== Proximity labelling of KHARON in the Leishmania mexicana promastigote cytoskeleton: BirA*-KHARON versus wild type ==

KHARON is a cytoskeletal protein of Leishmania found at the base of the flagellum, along the subpellicular microtubules and on the mitotic spindle. It is needed both to deliver the glucose transporter GT1 to the flagellar membrane and for cytokinesis of the intracellular amastigote stage. Promastigotes expressing KHARON fused to the promiscuous biotin ligase BirA* were grown with biotin, alongside wild-type parasites as a control. Detergent-extracted cytoskeletons were then solubilized, and biotinylated proteins were captured on streptavidin, so that proteins lying near KHARON are enriched.

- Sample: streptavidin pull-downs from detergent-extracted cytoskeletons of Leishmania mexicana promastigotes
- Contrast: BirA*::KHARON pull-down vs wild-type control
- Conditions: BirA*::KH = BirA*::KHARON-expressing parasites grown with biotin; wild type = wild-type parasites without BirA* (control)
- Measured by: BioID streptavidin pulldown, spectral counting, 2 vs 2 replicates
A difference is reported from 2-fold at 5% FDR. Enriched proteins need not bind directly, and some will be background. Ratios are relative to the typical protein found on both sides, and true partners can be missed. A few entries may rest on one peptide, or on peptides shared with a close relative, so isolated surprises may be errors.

Of 106 proteins tested, 1 was enriched.

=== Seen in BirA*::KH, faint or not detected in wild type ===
Gene or accession	Description	Replicates detected
LmxM10.1150	hypothetical protein, conserved	2/2

The one clearly enriched protein is a conserved hypothetical protein detected only in the BirA*-KHARON pull-downs, which makes it a candidate KHARON neighbour on the cytoskeleton. Proximity labelling marks proteins within a short radius of the bait, so enrichment does not by itself show direct binding.